Pter N-acetyltaurine hydrolase in Rattus norvegicus

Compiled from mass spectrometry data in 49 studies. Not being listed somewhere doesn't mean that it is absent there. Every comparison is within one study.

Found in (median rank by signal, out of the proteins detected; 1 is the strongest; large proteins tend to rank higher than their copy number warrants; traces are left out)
kidney; #180 of 4000 (6 studies, 45 to 320)
kidney tubules; #300 of 5900 (1 study)
urine; #220 of 1900 (1 study)
glomerulus; #620 of 6200 (1 study)
ovary; #950 of 2400 (1 study)
primitive heart tube; #1600 of 7100 (1 study)
C6 cells; #760 of 1300 (1 study)
heart; #1400 of 4400 (7 studies, 820 to 1800)
right ventricle; #1600 of 5300 (1 study)
left ventricle; #1700 of 5400 (1 study)
cardiomyocytes; #1400 of 3000 (3 studies, 940 to 1800)
lung; #2300 of 7600 (2 studies, 2100 to 2400)
liver; #1800 of 3900 (6 studies, 580 to 2600)
right atrium; #2200 of 5700 (1 study)
left atrium; #2200 of 5600 (1 study)
cultured neuronal cells; #2400 of 6300 (1 study)
spinal cord; #2300 of 5700 (2 studies, 2000 to 2700)
spleen; #1600 of 2600 (1 study)
heart ventricle; #1500 of 2100 (1 study)
PC12 cells; #1700 of 2900 (2 studies, 1200 to 2300)
NR8383 cells; #2500 of 6000 (1 study)
heart left ventricle; #1900 of 3400 (3 studies, 980 to 2200)
INS-1 cells; #2400 of 5000 (1 study)
skeletal muscle; #2200 of 3400 (1 study)
INS-1 832/13 cells; #2200 of 3200 (1 study)
thymus; #2500 of 3800 (1 study)
frontal cortex; #3000 of 4800 (1 study)
submandibular gland; #3000 of 4700 (1 study)
nucleus accumbens; #3100 of 4600 (1 study)
heart primordium; #4100 of 7200 (1 study)
hippocampus; #4800 of 8900 (2 studies, 4300 to 5300)
bone marrow mesenchymal stromal cells; #4400 of 7300 (1 study)
INS-1E cells; #5200 of 10000 (1 study)
neurointermediate lobe of pituitary; #4500 of 7300 (2 studies, 4400 to 4500)

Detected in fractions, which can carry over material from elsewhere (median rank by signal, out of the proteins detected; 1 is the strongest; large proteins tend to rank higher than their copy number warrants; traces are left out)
outer renal cortex, depleted of abundant proteins; #63 of 1500 (1 study)
juxtamedullary renal cortex, depleted of abundant proteins; #66 of 1500 (1 study)

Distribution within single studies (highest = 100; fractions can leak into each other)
kidney 100, heart 6, spleen 4, lung 3, down to testis 1
kidney 100, lung 3, skeletal muscle 2, testis 1
fractions of INS-1E cells: cytoplasm 100, whole 36, nucleus 2, membranes 2

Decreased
Rbm20 knockout vs wild type [ventricular heart tissue of 3-week-old rats]: 1.9x (n=8)
pregnancy (day 18 of gestation) vs non-pregnant [liver of adult female Wistar rats]: 1.5x (n=7)

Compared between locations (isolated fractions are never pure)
cardiac fibroblasts vs cardiomyocytes [Rattus norvegicus]: 3.3x lower (n=3)
cytoplasm vs total lysate [Rattus norvegicus INS-1E cells]: 1.9x higher (n=3)
membrane fraction vs total lysate [Rattus norvegicus INS-1E cells]: 19x lower (n=3)
nucleus vs total lysate [Rattus norvegicus INS-1E cells]: 16x lower (n=3)
kidney vs lung [Rattus norvegicus]: 37x higher (n=8, technical repeats)
kidney vs liver [Rattus norvegicus]: quantified only in kidney (n=3)
tubules vs glomeruli, after ex vivo perifusion [Rattus norvegicus]: 2.6x higher (n=3)
left atrium vs left ventricle [heart tissue of rats]: 1.5x lower (n=3)
lung vs kidney [Rattus norvegicus]: 36x lower (n=4)
right atrium vs right ventricle [heart tissue of rats]: 1.6x lower (n=3)
leg muscle vs kidney [Rattus norvegicus]: 36x lower (n=4)
testis vs kidney [Rattus norvegicus]: 94x lower (n=4)